# His-Asp

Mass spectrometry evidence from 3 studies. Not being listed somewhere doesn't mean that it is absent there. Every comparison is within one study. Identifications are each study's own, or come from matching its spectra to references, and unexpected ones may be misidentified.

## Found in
A549 cells (Homo sapiens) [1 study]
A549 cells (Homo sapiens with Rickettsia parkeri) [1 study]
cecal contents (Mus musculus) [1 study]
cecal contents (Mus musculus with Eggerthella lenta) [1 study]
large intestine contents (Mus musculus) [1 study]
large intestine contents (Mus musculus with Eggerthella lenta) [1 study]
small intestine contents (Mus musculus) [1 study]
small intestine contents (Mus musculus with Eggerthella lenta) [1 study]
small intestine lumen (microbial community with Homo sapiens) [1 study]